## JUP Junction plakoglobin, Gallus gallus

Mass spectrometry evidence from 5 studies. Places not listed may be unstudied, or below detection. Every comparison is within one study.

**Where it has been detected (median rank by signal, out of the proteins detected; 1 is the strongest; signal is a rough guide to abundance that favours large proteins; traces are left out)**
* bursa of Fabricius (Gallus gallus with Reticuloendotheliosis virus): #280 of 5600 (1 study)
* chondrogenic micromass culture: #930 of 5900 (1 study)
* embryonic fibroblasts: #640 of 2300 (1 study)
* midbrain: #1200 of 5800 (1 study)
* brain: #2600 of 6300 (1 study)

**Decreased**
* day 15 vs day 1 of chondrogenic culture — chondrogenic micromass cultures from chicken embryonic limb bud chondroprogenitor cells — 1.7-fold (n=3)
* day 6 vs day 1 of chondrogenic culture — chondrogenic micromass cultures from chicken embryonic limb bud chondroprogenitor cells — 2.3-fold (n=3)